Protein abundance in untreated primary human umbilical vein endothelial cells (rows 1–243 of 5354)

Primary endothelial cells were isolated from human umbilical cord veins, grown at low passage, and whole-cell lysates were profiled by label-free data-independent acquisition. These untreated cells are the reference for a study of protein glycation by the dicarbonyl glyoxal.

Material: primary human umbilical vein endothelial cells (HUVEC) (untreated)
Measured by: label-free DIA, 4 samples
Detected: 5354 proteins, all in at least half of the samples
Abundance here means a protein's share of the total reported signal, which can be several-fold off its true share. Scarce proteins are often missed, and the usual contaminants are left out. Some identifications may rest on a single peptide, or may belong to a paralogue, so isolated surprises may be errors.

{"Rank": 1, "Symbol": "VIM", "Protein name": "Vimentin", "Amount (ppm)": 22000}
{"Rank": 2, "Symbol": "H4C1", "Protein name": "Histone H4", "Amount (ppm)": 15000}
{"Rank": 3, "Symbol": "H2AX", "Protein name": "Histone H2AX", "Amount (ppm)": 15000}
{"Rank": 4, "Symbol": "H2BC11/H2BC17/H2BC3/…", "Protein name": "Histone H2B type 1-J", "Amount (ppm)": 15000}
{"Rank": 5, "Symbol": "H3C1", "Protein name": "Histone H3.1", "Amount (ppm)": 12000}
{"Rank": 6, "Symbol": "EEF1A1", "Protein name": "Elongation factor 1-alpha 1", "Amount (ppm)": 8300}
{"Rank": 7, "Symbol": "GAPDH", "Protein name": "Glyceraldehyde-3-phosphate dehydrogenase", "Amount (ppm)": 6800}
{"Rank": 8, "Symbol": "TUBB4B", "Protein name": "Tubulin beta-4B chain", "Amount (ppm)": 6400}
{"Rank": 9, "Symbol": "ANXA2", "Protein name": "Annexin A2", "Amount (ppm)": 5700}
{"Rank": 10, "Symbol": "H2AC20/H2AC18", "Protein name": "Histone H2A type 2-C", "Amount (ppm)": 5100}
{"Rank": 11, "Symbol": "HSP90AB1", "Protein name": "Heat shock protein HSP 90-beta", "Amount (ppm)": 4900}
{"Rank": 12, "Symbol": "ACE", "Protein name": "Angiotensin-converting enzyme", "Amount (ppm)": 4800}
{"Rank": 13, "Symbol": "LGALS1", "Protein name": "Galectin-1", "Amount (ppm)": 4800}
{"Rank": 14, "Symbol": "PPIA", "Protein name": "Peptidyl-prolyl cis-trans isomerase A", "Amount (ppm)": 4800}
{"Rank": 15, "Symbol": "TMSB4X", "Protein name": "Thymosin beta-4", "Amount (ppm)": 4800}
{"Rank": 16, "Symbol": "ACTG1", "Protein name": "Actin, cytoplasmic 2", "Amount (ppm)": 4300}
{"Rank": 17, "Symbol": "ENO1", "Protein name": "Alpha-enolase", "Amount (ppm)": 3900}
{"Rank": 18, "Symbol": "PFN1", "Protein name": "Profilin-1", "Amount (ppm)": 3900}
{"Rank": 19, "Symbol": "TXNDC5", "Protein name": "Thioredoxin domain-containing protein 5", "Amount (ppm)": 3900}
{"Rank": 20, "Symbol": "CFL1", "Protein name": "Cofilin-1", "Amount (ppm)": 3700}
{"Rank": 21, "Symbol": "H1-3", "Protein name": "Histone H1.3", "Amount (ppm)": 3700}
{"Rank": 22, "Symbol": "TUBB", "Protein name": "Tubulin beta chain", "Amount (ppm)": 3600}
{"Rank": 23, "Symbol": "CALM1", "Protein name": "Calmodulin", "Amount (ppm)": 3500}
{"Rank": 24, "Symbol": "H1-5", "Protein name": "Histone H1.5", "Amount (ppm)": 3400}
{"Rank": 25, "Symbol": "YWHAB", "Protein name": "14-3-3 protein beta/alpha", "Amount (ppm)": 3300}
{"Rank": 26, "Symbol": "HSPB1", "Protein name": "Heat shock protein beta-1", "Amount (ppm)": 3200}
{"Rank": 27, "Symbol": "RPS27A", "Protein name": "Ubiquitin-ribosomal protein eS31 fusion protein", "Amount (ppm)": 3100}
{"Rank": 28, "Symbol": "PKM", "Protein name": "Pyruvate kinase PKM", "Amount (ppm)": 3000}
{"Rank": 29, "Symbol": "HNRNPA2B1", "Protein name": "Heterogeneous nuclear ribonucleoproteins A2/B1", "Amount (ppm)": 2900}
{"Rank": 30, "Symbol": "CALR", "Protein name": "Calreticulin", "Amount (ppm)": 2800}
{"Rank": 31, "Symbol": "HNRNPC", "Protein name": "Heterogeneous nuclear ribonucleoproteins C1/C2", "Amount (ppm)": 2600}
{"Rank": 32, "Symbol": "HSP90B1", "Protein name": "Endoplasmin", "Amount (ppm)": 2500}
{"Rank": 33, "Symbol": "MYL6", "Protein name": "Myosin light polypeptide 6", "Amount (ppm)": 2500}
{"Rank": 34, "Symbol": "MYH9", "Protein name": "Myosin-9", "Amount (ppm)": 2400}
{"Rank": 35, "Symbol": "ANXA5", "Protein name": "Annexin A5", "Amount (ppm)": 2400}
{"Rank": 36, "Symbol": "RDX", "Protein name": "Radixin", "Amount (ppm)": 2200}
{"Rank": 37, "Symbol": "NPM1", "Protein name": "Nucleophosmin", "Amount (ppm)": 2200}
{"Rank": 38, "Symbol": "PRDX1", "Protein name": "Peroxiredoxin-1", "Amount (ppm)": 2200}
{"Rank": 39, "Symbol": "EEF2", "Protein name": "Elongation factor 2", "Amount (ppm)": 2200}
{"Rank": 40, "Symbol": "S100A10", "Protein name": "Protein S100-A10", "Amount (ppm)": 2200}
{"Rank": 41, "Symbol": "TGM2", "Protein name": "Protein-glutamine gamma-glutamyltransferase 2", "Amount (ppm)": 2200}
{"Rank": 42, "Symbol": "FLNA", "Protein name": "Filamin-A", "Amount (ppm)": 2100}
{"Rank": 43, "Symbol": "HNRNPA0", "Protein name": "Heterogeneous nuclear ribonucleoprotein A0", "Amount (ppm)": 2100}
{"Rank": 44, "Symbol": "TRIM4", "Protein name": "E3 ubiquitin-protein ligase TRIM4", "Amount (ppm)": 2100}
{"Rank": 45, "Symbol": "H2BC12/H2BC12L/H2BC5/…", "Protein name": "Histone H2B type 1-K", "Amount (ppm)": 2100}
{"Rank": 46, "Symbol": "HSPA5", "Protein name": "Endoplasmic reticulum chaperone BiP", "Amount (ppm)": 2000}
{"Rank": 47, "Symbol": "TUBB2A", "Protein name": "Tubulin beta-2A chain", "Amount (ppm)": 2000}
{"Rank": 48, "Symbol": "ECSIT", "Protein name": "Evolutionarily conserved signaling intermediate in Toll pathway, mitochondrial", "Amount (ppm)": 2000}
{"Rank": 49, "Symbol": "S100A6", "Protein name": "Protein S100-A6", "Amount (ppm)": 1900}
{"Rank": 50, "Symbol": "NUP205", "Protein name": "Nuclear pore complex protein Nup205", "Amount (ppm)": 1900}
{"Rank": 51, "Symbol": "TPM3", "Protein name": "Tropomyosin alpha-3 chain", "Amount (ppm)": 1900}
{"Rank": 52, "Symbol": "ANXA1", "Protein name": "Annexin A1", "Amount (ppm)": 1900}
{"Rank": 53, "Symbol": "STMN1", "Protein name": "Stathmin", "Amount (ppm)": 1900}
{"Rank": 54, "Symbol": "HSP90AB2P", "Protein name": "Putative heat shock protein HSP 90-beta 2", "Amount (ppm)": 1900}
{"Rank": 55, "Symbol": "PDIA3", "Protein name": "Protein disulfide-isomerase A3", "Amount (ppm)": 1900}
{"Rank": 56, "Symbol": "ENO2", "Protein name": "Gamma-enolase", "Amount (ppm)": 1800}
{"Rank": 57, "Symbol": "HNRNPK", "Protein name": "Heterogeneous nuclear ribonucleoprotein K", "Amount (ppm)": 1800}
{"Rank": 58, "Symbol": "HSPA8", "Protein name": "Heat shock cognate 71 kDa protein", "Amount (ppm)": 1800}
{"Rank": 59, "Symbol": "ACTN1", "Protein name": "Alpha-actinin-1", "Amount (ppm)": 1800}
{"Rank": 60, "Symbol": "SLC25A5", "Protein name": "ADP/ATP translocase 2", "Amount (ppm)": 1800}
{"Rank": 61, "Symbol": "PTMA", "Protein name": "Prothymosin alpha", "Amount (ppm)": 1800}
{"Rank": 62, "Symbol": "POP1", "Protein name": "Ribonucleases P/MRP protein subunit POP1", "Amount (ppm)": 1800}
{"Rank": 63, "Symbol": "RPS25", "Protein name": "Small ribosomal subunit protein eS25", "Amount (ppm)": 1700}
{"Rank": 64, "Symbol": "LMNA", "Protein name": "Prelamin-A/C", "Amount (ppm)": 1700}
{"Rank": 65, "Symbol": "TMSB10", "Protein name": "Thymosin beta-10", "Amount (ppm)": 1700}
{"Rank": 66, "Symbol": "TUBA1A", "Protein name": "Tubulin alpha-1A chain", "Amount (ppm)": 1700}
{"Rank": 67, "Symbol": "RAN", "Protein name": "GTP-binding nuclear protein Ran", "Amount (ppm)": 1600}
{"Rank": 68, "Symbol": "LDHB", "Protein name": "L-lactate dehydrogenase B chain", "Amount (ppm)": 1600}
{"Rank": 69, "Symbol": "TUFM", "Protein name": "Elongation factor Tu, mitochondrial", "Amount (ppm)": 1600}
{"Rank": 70, "Symbol": "FHIP2A", "Protein name": "FHF complex subunit HOOK interacting protein 2A", "Amount (ppm)": 1600}
{"Rank": 71, "Symbol": "LDHA", "Protein name": "L-lactate dehydrogenase A chain", "Amount (ppm)": 1600}
{"Rank": 72, "Symbol": "TUBA8", "Protein name": "Tubulin alpha-8 chain", "Amount (ppm)": 1600}
{"Rank": 73, "Symbol": "MYL12B", "Protein name": "Myosin regulatory light chain 12B", "Amount (ppm)": 1600}
{"Rank": 74, "Symbol": "RPS14", "Protein name": "Small ribosomal subunit protein uS11", "Amount (ppm)": 1500}
{"Rank": 75, "Symbol": "ANXA6", "Protein name": "Annexin A6", "Amount (ppm)": 1500}
{"Rank": 76, "Symbol": "YWHAZ", "Protein name": "14-3-3 protein zeta/delta", "Amount (ppm)": 1500}
{"Rank": 77, "Symbol": "GSTP1", "Protein name": "Glutathione S-transferase P", "Amount (ppm)": 1500}
{"Rank": 78, "Symbol": "CHD2", "Protein name": "Chromodomain-helicase-DNA-binding protein 2", "Amount (ppm)": 1500}
{"Rank": 79, "Symbol": "RPS18", "Protein name": "Small ribosomal subunit protein uS13", "Amount (ppm)": 1500}
{"Rank": 80, "Symbol": "RPL6", "Protein name": "Large ribosomal subunit protein eL6", "Amount (ppm)": 1500}
{"Rank": 81, "Symbol": "ARF3", "Protein name": "ADP-ribosylation factor 3", "Amount (ppm)": 1400}
{"Rank": 82, "Symbol": "S100A11", "Protein name": "Protein S100-A11", "Amount (ppm)": 1400}
{"Rank": 83, "Symbol": "ALDOA", "Protein name": "Fructose-bisphosphate aldolase A", "Amount (ppm)": 1400}
{"Rank": 84, "Symbol": "TPM4", "Protein name": "Tropomyosin alpha-4 chain", "Amount (ppm)": 1400}
{"Rank": 85, "Symbol": "AHNAK", "Protein name": "Neuroblast differentiation-associated protein AHNAK", "Amount (ppm)": 1400}
{"Rank": 86, "Symbol": "NCL", "Protein name": "Nucleolin", "Amount (ppm)": 1400}
{"Rank": 87, "Symbol": "ATP5F1B", "Protein name": "ATP synthase F(1) complex subunit beta, mitochondrial", "Amount (ppm)": 1400}
{"Rank": 88, "Symbol": "HSPD1", "Protein name": "60 kDa heat shock protein, mitochondrial", "Amount (ppm)": 1400}
{"Rank": 89, "Symbol": "SYNE3", "Protein name": "Nesprin-3", "Amount (ppm)": 1400}
{"Rank": 90, "Symbol": "RTN4", "Protein name": "Reticulon-4", "Amount (ppm)": 1400}
{"Rank": 91, "Symbol": "FKBP1A", "Protein name": "Peptidyl-prolyl cis-trans isomerase FKBP1A", "Amount (ppm)": 1400}
{"Rank": 92, "Symbol": "YWHAE", "Protein name": "14-3-3 protein epsilon", "Amount (ppm)": 1300}
{"Rank": 93, "Symbol": "ATP5F1A", "Protein name": "ATP synthase F(1) complex subunit alpha, mitochondrial", "Amount (ppm)": 1300}
{"Rank": 94, "Symbol": "HSP90AA1", "Protein name": "Heat shock protein HSP 90-alpha", "Amount (ppm)": 1300}
{"Rank": 95, "Symbol": "P4HB", "Protein name": "Protein disulfide-isomerase", "Amount (ppm)": 1300}
{"Rank": 96, "Symbol": "RPL13A", "Protein name": "Large ribosomal subunit protein uL13", "Amount (ppm)": 1300}
{"Rank": 97, "Symbol": "OPA1", "Protein name": "Dynamin-like GTPase OPA1, mitochondrial", "Amount (ppm)": 1300}
{"Rank": 98, "Symbol": "CLTC", "Protein name": "Clathrin heavy chain 1", "Amount (ppm)": 1300}
{"Rank": 99, "Symbol": "GLE1", "Protein name": "mRNA export factor GLE1", "Amount (ppm)": 1300}
{"Rank": 100, "Symbol": "HSPE1", "Protein name": "10 kDa heat shock protein, mitochondrial", "Amount (ppm)": 1300}
{"Rank": 101, "Symbol": "MYH10", "Protein name": "Myosin-10", "Amount (ppm)": 1300}
{"Rank": 102, "Symbol": "CAV1", "Protein name": "Caveolin-1", "Amount (ppm)": 1300}
{"Rank": 103, "Symbol": "HADHB", "Protein name": "Trifunctional enzyme subunit beta, mitochondrial", "Amount (ppm)": 1300}
{"Rank": 104, "Symbol": "RPL4", "Protein name": "Large ribosomal subunit protein uL4", "Amount (ppm)": 1300}
{"Rank": 105, "Symbol": "RPL13", "Protein name": "Large ribosomal subunit protein eL13", "Amount (ppm)": 1300}
{"Rank": 106, "Symbol": "EIF4A1", "Protein name": "Eukaryotic initiation factor 4A-I", "Amount (ppm)": 1300}
{"Rank": 107, "Symbol": "RPL18", "Protein name": "Large ribosomal subunit protein eL18", "Amount (ppm)": 1300}
{"Rank": 108, "Symbol": "HNRNPU", "Protein name": "Heterogeneous nuclear ribonucleoprotein U", "Amount (ppm)": 1200}
{"Rank": 109, "Symbol": "H1-2", "Protein name": "Histone H1.2", "Amount (ppm)": 1200}
{"Rank": 110, "Symbol": "MSN", "Protein name": "Moesin", "Amount (ppm)": 1200}
{"Rank": 111, "Symbol": "NME2", "Protein name": "Nucleoside diphosphate kinase B", "Amount (ppm)": 1200}
{"Rank": 112, "Symbol": "PGK1", "Protein name": "Phosphoglycerate kinase 1", "Amount (ppm)": 1200}
{"Rank": 113, "Symbol": "SERPINH1", "Protein name": "Serpin H1", "Amount (ppm)": 1200}
{"Rank": 114, "Symbol": "EIF5A", "Protein name": "Eukaryotic translation initiation factor 5A-1", "Amount (ppm)": 1200}
{"Rank": 115, "Symbol": "BRD10", "Protein name": "Uncharacterized bromodomain-containing protein 10", "Amount (ppm)": 1200}
{"Rank": 116, "Symbol": "PDIA6", "Protein name": "Protein disulfide-isomerase A6", "Amount (ppm)": 1200}
{"Rank": 117, "Symbol": "EEF1G", "Protein name": "Elongation factor 1-gamma", "Amount (ppm)": 1200}
{"Rank": 118, "Symbol": "TPI1", "Protein name": "Triosephosphate isomerase", "Amount (ppm)": 1200}
{"Rank": 119, "Symbol": "FLNB", "Protein name": "Filamin-B", "Amount (ppm)": 1200}
{"Rank": 120, "Symbol": "RPL28", "Protein name": "Large ribosomal subunit protein eL28", "Amount (ppm)": 1200}
{"Rank": 121, "Symbol": "RAB6A", "Protein name": "Ras-related protein Rab-6A", "Amount (ppm)": 1200}
{"Rank": 122, "Symbol": "HNRNPM", "Protein name": "Heterogeneous nuclear ribonucleoprotein M", "Amount (ppm)": 1200}
{"Rank": 123, "Symbol": "LMAN2L", "Protein name": "VIP36-like protein", "Amount (ppm)": 1200}
{"Rank": 124, "Symbol": "TAGLN2", "Protein name": "Transgelin-2", "Amount (ppm)": 1200}
{"Rank": 125, "Symbol": "HNRNPD", "Protein name": "Heterogeneous nuclear ribonucleoprotein D0", "Amount (ppm)": 1200}
{"Rank": 126, "Symbol": "XRCC6", "Protein name": "X-ray repair cross-complementing protein 6", "Amount (ppm)": 1200}
{"Rank": 127, "Symbol": "RAB1B", "Protein name": "Ras-related protein Rab-1B", "Amount (ppm)": 1200}
{"Rank": 128, "Symbol": "HMGA1", "Protein name": "High mobility group protein HMG-I/HMG-Y", "Amount (ppm)": 1200}
{"Rank": 129, "Symbol": "GSTO1", "Protein name": "Glutathione S-transferase omega-1", "Amount (ppm)": 1200}
{"Rank": 130, "Symbol": "PLS3", "Protein name": "Plastin-3", "Amount (ppm)": 1200}
{"Rank": 131, "Symbol": "PRDX6", "Protein name": "Peroxiredoxin-6", "Amount (ppm)": 1200}
{"Rank": 132, "Symbol": "GTF3C4", "Protein name": "General transcription factor 3C polypeptide 4", "Amount (ppm)": 1200}
{"Rank": 133, "Symbol": "RPLP2", "Protein name": "Large ribosomal subunit protein P2", "Amount (ppm)": 1100}
{"Rank": 134, "Symbol": "NSMCE3", "Protein name": "Non-structural maintenance of chromosomes element 3 homolog", "Amount (ppm)": 1100}
{"Rank": 135, "Symbol": "KATNAL2", "Protein name": "Katanin p60 ATPase-containing subunit A-like 2", "Amount (ppm)": 1100}
{"Rank": 136, "Symbol": "PGAM1", "Protein name": "Phosphoglycerate mutase 1", "Amount (ppm)": 1100}
{"Rank": 137, "Symbol": "RPL27A", "Protein name": "Large ribosomal subunit protein uL15", "Amount (ppm)": 1100}
{"Rank": 138, "Symbol": "RPSA", "Protein name": "Small ribosomal subunit protein uS2", "Amount (ppm)": 1100}
{"Rank": 139, "Symbol": "RPS19", "Protein name": "Small ribosomal subunit protein eS19", "Amount (ppm)": 1100}
{"Rank": 140, "Symbol": "RPL7A", "Protein name": "Large ribosomal subunit protein eL8", "Amount (ppm)": 1100}
{"Rank": 141, "Symbol": "MIF", "Protein name": "Macrophage migration inhibitory factor", "Amount (ppm)": 1100}
{"Rank": 142, "Symbol": "RPL7", "Protein name": "Large ribosomal subunit protein uL30", "Amount (ppm)": 1100}
{"Rank": 143, "Symbol": "GFM1", "Protein name": "Elongation factor G, mitochondrial", "Amount (ppm)": 1100}
{"Rank": 144, "Symbol": "RPS28", "Protein name": "Small ribosomal subunit protein eS28", "Amount (ppm)": 1100}
{"Rank": 145, "Symbol": "RACK1", "Protein name": "Small ribosomal subunit protein RACK1", "Amount (ppm)": 1100}
{"Rank": 146, "Symbol": "PPIB", "Protein name": "Peptidyl-prolyl cis-trans isomerase B", "Amount (ppm)": 1100}
{"Rank": 147, "Symbol": "RPS3", "Protein name": "Small ribosomal subunit protein uS3", "Amount (ppm)": 1100}
{"Rank": 148, "Symbol": "MYL3", "Protein name": "Myosin light chain 3", "Amount (ppm)": 1100}
{"Rank": 149, "Symbol": "CCT4", "Protein name": "T-complex protein 1 subunit delta", "Amount (ppm)": 1100}
{"Rank": 150, "Symbol": "RPL14", "Protein name": "Large ribosomal subunit protein eL14", "Amount (ppm)": 1100}
{"Rank": 151, "Symbol": "NCOR2", "Protein name": "Nuclear receptor corepressor 2", "Amount (ppm)": 1100}
{"Rank": 152, "Symbol": "EEF1D", "Protein name": "Elongation factor 1-delta", "Amount (ppm)": 1100}
{"Rank": 153, "Symbol": "RPS9", "Protein name": "Small ribosomal subunit protein uS4", "Amount (ppm)": 1000}
{"Rank": 154, "Symbol": "ALDH1A1", "Protein name": "Aldehyde dehydrogenase 1A1", "Amount (ppm)": 1000}
{"Rank": 155, "Symbol": "VCP", "Protein name": "Transitional endoplasmic reticulum ATPase", "Amount (ppm)": 1000}
{"Rank": 156, "Symbol": "RPL31", "Protein name": "Large ribosomal subunit protein eL31", "Amount (ppm)": 1000}
{"Rank": 157, "Symbol": "ZFHX4", "Protein name": "Zinc finger homeobox protein 4", "Amount (ppm)": 1000}
{"Rank": 158, "Symbol": "NACAD", "Protein name": "NAC-alpha domain-containing protein 1", "Amount (ppm)": 1000}
{"Rank": 159, "Symbol": "BRWD1", "Protein name": "Bromodomain and WD repeat-containing protein 1", "Amount (ppm)": 1000}
{"Rank": 160, "Symbol": "MYH11", "Protein name": "Myosin-11", "Amount (ppm)": 1000}
{"Rank": 161, "Symbol": "WDR1", "Protein name": "WD repeat-containing protein 1", "Amount (ppm)": 1000}
{"Rank": 162, "Symbol": "RPS16", "Protein name": "Small ribosomal subunit protein uS9", "Amount (ppm)": 1000}
{"Rank": 163, "Symbol": "LAMP1", "Protein name": "Lysosome-associated membrane glycoprotein 1", "Amount (ppm)": 1000}
{"Rank": 164, "Symbol": "RPS4Y1", "Protein name": "Small ribosomal subunit protein eS4, Y isoform 1", "Amount (ppm)": 990}
{"Rank": 165, "Symbol": "RPS7", "Protein name": "Small ribosomal subunit protein eS7", "Amount (ppm)": 990}
{"Rank": 166, "Symbol": "RPL19", "Protein name": "Large ribosomal subunit protein eL19", "Amount (ppm)": 990}
{"Rank": 167, "Symbol": "DDX5", "Protein name": "Probable ATP-dependent RNA helicase DDX5", "Amount (ppm)": 990}
{"Rank": 168, "Symbol": "HSPA1A/HSPA1B", "Protein name": "Heat shock 70 kDa protein 1A", "Amount (ppm)": 980}
{"Rank": 169, "Symbol": "DDX39B", "Protein name": "Spliceosome RNA helicase DDX39B", "Amount (ppm)": 980}
{"Rank": 170, "Symbol": "RPL12", "Protein name": "Large ribosomal subunit protein uL11", "Amount (ppm)": 970}
{"Rank": 171, "Symbol": "FSCN1", "Protein name": "Fascin", "Amount (ppm)": 970}
{"Rank": 172, "Symbol": "SFPQ", "Protein name": "Splicing factor, proline- and glutamine-rich", "Amount (ppm)": 970}
{"Rank": 173, "Symbol": "RPL27", "Protein name": "Large ribosomal subunit protein eL27", "Amount (ppm)": 960}
{"Rank": 174, "Symbol": "TKT", "Protein name": "Transketolase", "Amount (ppm)": 950}
{"Rank": 175, "Symbol": "PRDX3", "Protein name": "Thioredoxin-dependent peroxide reductase, mitochondrial", "Amount (ppm)": 950}
{"Rank": 176, "Symbol": "HBS1L", "Protein name": "HBS1-like protein", "Amount (ppm)": 940}
{"Rank": 177, "Symbol": "CTSB", "Protein name": "Cathepsin B", "Amount (ppm)": 930}
{"Rank": 178, "Symbol": "RPS3A", "Protein name": "Small ribosomal subunit protein eS1", "Amount (ppm)": 920}
{"Rank": 179, "Symbol": "RPL15", "Protein name": "Large ribosomal subunit protein eL15", "Amount (ppm)": 920}
{"Rank": 180, "Symbol": "CANX", "Protein name": "Calnexin", "Amount (ppm)": 920}
{"Rank": 181, "Symbol": "RPL3", "Protein name": "Large ribosomal subunit protein uL3", "Amount (ppm)": 910}
{"Rank": 182, "Symbol": "DYSF", "Protein name": "Dysferlin", "Amount (ppm)": 910}
{"Rank": 183, "Symbol": "PSAP", "Protein name": "Prosaposin", "Amount (ppm)": 910}
{"Rank": 184, "Symbol": "MDH2", "Protein name": "Malate dehydrogenase, mitochondrial", "Amount (ppm)": 900}
{"Rank": 185, "Symbol": "ARHGDIA", "Protein name": "Rho GDP-dissociation inhibitor 1", "Amount (ppm)": 880}
{"Rank": 186, "Symbol": "PDIA4", "Protein name": "Protein disulfide-isomerase A4", "Amount (ppm)": 880}
{"Rank": 187, "Symbol": "RPS13", "Protein name": "Small ribosomal subunit protein uS15", "Amount (ppm)": 880}
{"Rank": 188, "Symbol": "STMN2", "Protein name": "Stathmin-2", "Amount (ppm)": 870}
{"Rank": 189, "Symbol": "ARPC4", "Protein name": "Actin-related protein 2/3 complex subunit 4", "Amount (ppm)": 860}
{"Rank": 190, "Symbol": "RPS15A", "Protein name": "Small ribosomal subunit protein uS8", "Amount (ppm)": 860}
{"Rank": 191, "Symbol": "STOM", "Protein name": "Stomatin", "Amount (ppm)": 850}
{"Rank": 192, "Symbol": "CAVIN1", "Protein name": "Caveolae-associated protein 1", "Amount (ppm)": 850}
{"Rank": 193, "Symbol": "RPL10A", "Protein name": "Large ribosomal subunit protein uL1", "Amount (ppm)": 850}
{"Rank": 194, "Symbol": "PCBP1", "Protein name": "Poly(rC)-binding protein 1", "Amount (ppm)": 850}
{"Rank": 195, "Symbol": "LTA4H", "Protein name": "Leukotriene A-4 hydrolase", "Amount (ppm)": 850}
{"Rank": 196, "Symbol": "CCT3", "Protein name": "T-complex protein 1 subunit gamma", "Amount (ppm)": 840}
{"Rank": 197, "Symbol": "ZNF248", "Protein name": "Zinc finger protein 248", "Amount (ppm)": 840}
{"Rank": 198, "Symbol": "RPS8", "Protein name": "Small ribosomal subunit protein eS8", "Amount (ppm)": 840}
{"Rank": 199, "Symbol": "HNRNPH1", "Protein name": "Heterogeneous nuclear ribonucleoprotein H", "Amount (ppm)": 840}
{"Rank": 200, "Symbol": "MEX3D", "Protein name": "RNA-binding protein MEX3D", "Amount (ppm)": 840}
{"Rank": 201, "Symbol": "RPL17", "Protein name": "Large ribosomal subunit protein uL22", "Amount (ppm)": 840}
{"Rank": 202, "Symbol": "RPLP1", "Protein name": "Large ribosomal subunit protein P1", "Amount (ppm)": 830}
{"Rank": 203, "Symbol": "RPS2", "Protein name": "Small ribosomal subunit protein uS5", "Amount (ppm)": 820}
{"Rank": 204, "Symbol": "TXN", "Protein name": "Thioredoxin", "Amount (ppm)": 820}
{"Rank": 205, "Symbol": "CARD6", "Protein name": "Caspase recruitment domain-containing protein 6", "Amount (ppm)": 810}
{"Rank": 206, "Symbol": "RPL23A", "Protein name": "Large ribosomal subunit protein uL23", "Amount (ppm)": 810}
{"Rank": 207, "Symbol": "RPS4X", "Protein name": "Small ribosomal subunit protein eS4, X isoform", "Amount (ppm)": 800}
{"Rank": 208, "Symbol": "CCT2", "Protein name": "T-complex protein 1 subunit beta", "Amount (ppm)": 790}
{"Rank": 209, "Symbol": "UCHL1", "Protein name": "Ubiquitin carboxyl-terminal hydrolase isozyme L1", "Amount (ppm)": 780}
{"Rank": 210, "Symbol": "HNRNPR", "Protein name": "Heterogeneous nuclear ribonucleoprotein R", "Amount (ppm)": 780}
{"Rank": 211, "Symbol": "MICU2", "Protein name": "Calcium uptake protein 2, mitochondrial", "Amount (ppm)": 780}
{"Rank": 212, "Symbol": "RPS24", "Protein name": "Small ribosomal subunit protein eS24", "Amount (ppm)": 770}
{"Rank": 213, "Symbol": "ERH", "Protein name": "Enhancer of rudimentary homolog", "Amount (ppm)": 770}
{"Rank": 214, "Symbol": "RPL26", "Protein name": "Large ribosomal subunit protein uL24", "Amount (ppm)": 760}
{"Rank": 215, "Symbol": "DDOST", "Protein name": "Dolichyl-diphosphooligosaccharide--protein glycosyltransferase 48 kDa subunit", "Amount (ppm)": 760}
{"Rank": 216, "Symbol": "RPL22", "Protein name": "Large ribosomal subunit protein eL22", "Amount (ppm)": 760}
{"Rank": 217, "Symbol": "HNRNPCL3/HNRNPCL1/HNRNPCL4", "Protein name": "Heterogeneous nuclear ribonucleoprotein C-like 3", "Amount (ppm)": 760}
{"Rank": 218, "Symbol": "RPL8", "Protein name": "Large ribosomal subunit protein uL2", "Amount (ppm)": 750}
{"Rank": 219, "Symbol": "MYH14", "Protein name": "Myosin-14", "Amount (ppm)": 750}
{"Rank": 220, "Symbol": "CKAP4", "Protein name": "Cytoskeleton-associated protein 4", "Amount (ppm)": 750}
{"Rank": 221, "Symbol": "H1-4", "Protein name": "Histone H1.4", "Amount (ppm)": 750}
{"Rank": 222, "Symbol": "RTTN", "Protein name": "Rotatin", "Amount (ppm)": 750}
{"Rank": 223, "Symbol": "TUBB6", "Protein name": "Tubulin beta-6 chain", "Amount (ppm)": 740}
{"Rank": 224, "Symbol": "RPL35", "Protein name": "Large ribosomal subunit protein uL29", "Amount (ppm)": 740}
{"Rank": 225, "Symbol": "CTNNA1", "Protein name": "Catenin alpha-1", "Amount (ppm)": 740}
{"Rank": 226, "Symbol": "CCT8", "Protein name": "T-complex protein 1 subunit theta", "Amount (ppm)": 740}
{"Rank": 227, "Symbol": "ATP1A1", "Protein name": "Sodium/potassium-transporting ATPase subunit alpha-1", "Amount (ppm)": 740}
{"Rank": 228, "Symbol": "USP5", "Protein name": "Ubiquitin carboxyl-terminal hydrolase 5", "Amount (ppm)": 730}
{"Rank": 229, "Symbol": "EEF1A2", "Protein name": "Elongation factor 1-alpha 2", "Amount (ppm)": 730}
{"Rank": 230, "Symbol": "RPN1", "Protein name": "Dolichyl-diphosphooligosaccharide--protein glycosyltransferase subunit 1", "Amount (ppm)": 730}
{"Rank": 231, "Symbol": "SLC25A3", "Protein name": "Solute carrier family 25 member 3", "Amount (ppm)": 730}
{"Rank": 232, "Symbol": "VAT1", "Protein name": "Synaptic vesicle membrane protein VAT-1 homolog", "Amount (ppm)": 730}
{"Rank": 233, "Symbol": "ALDH2", "Protein name": "Aldehyde dehydrogenase, mitochondrial", "Amount (ppm)": 720}
{"Rank": 234, "Symbol": "RPS6", "Protein name": "Small ribosomal subunit protein eS6", "Amount (ppm)": 720}
{"Rank": 235, "Symbol": "ILF3", "Protein name": "Interleukin enhancer-binding factor 3", "Amount (ppm)": 720}
{"Rank": 236, "Symbol": "RPL5", "Protein name": "Large ribosomal subunit protein uL18", "Amount (ppm)": 720}
{"Rank": 237, "Symbol": "RPLP0", "Protein name": "Large ribosomal subunit protein uL10", "Amount (ppm)": 720}
{"Rank": 238, "Symbol": "PABPC1", "Protein name": "Polyadenylate-binding protein 1", "Amount (ppm)": 710}
{"Rank": 239, "Symbol": "MARCKS", "Protein name": "Myristoylated alanine-rich C-kinase substrate", "Amount (ppm)": 710}
{"Rank": 240, "Symbol": "HNRNPA3", "Protein name": "Heterogeneous nuclear ribonucleoprotein A3", "Amount (ppm)": 710}
{"Rank": 241, "Symbol": "PEPD", "Protein name": "Xaa-Pro dipeptidase", "Amount (ppm)": 710}
{"Rank": 242, "Symbol": "PFKP", "Protein name": "ATP-dependent 6-phosphofructokinase, platelet type", "Amount (ppm)": 710}
{"Rank": 243, "Symbol": "CAPZA1", "Protein name": "F-actin-capping protein subunit alpha-1", "Amount (ppm)": 710}

Vimentin, histones, elongation factor 1-alpha and GAPDH head the list, with abundant actin-binding proteins such as thymosin beta-4, profilin-1 and cofilin-1. Transglutaminase 2 and annexin A2 with its partner S100-A10 are well-known abundant endothelial proteins.